== LOC100156470 (SEC14-like protein 3 isoform X1), Sus scrofa ==

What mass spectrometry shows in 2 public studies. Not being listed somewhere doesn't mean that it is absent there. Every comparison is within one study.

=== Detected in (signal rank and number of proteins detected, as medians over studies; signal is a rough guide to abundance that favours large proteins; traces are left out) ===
• lung lower lobe  no. 320 of 3200 (1 study)
• lung upper lobe  no. 340 of 2900 (1 study)
• lung  no. 960 of 2400 (1 study)